## EEF1D, Elongation factor 1-delta, Chlorocebus sabaeus

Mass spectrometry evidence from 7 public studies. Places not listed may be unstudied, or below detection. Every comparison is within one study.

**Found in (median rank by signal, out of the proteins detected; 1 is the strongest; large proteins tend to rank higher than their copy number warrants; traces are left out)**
COS-7 cells | rank 320 of 7900 (1 study)
Vero E6 cells (Chlorocebus sabaeus with Severe acute respiratory syndrome coronavirus 2) | rank 220 of 2900 (6 studies, 150 to 350)
Vero E6 cells | rank 530 of 5100 (2 studies, 490 to 560)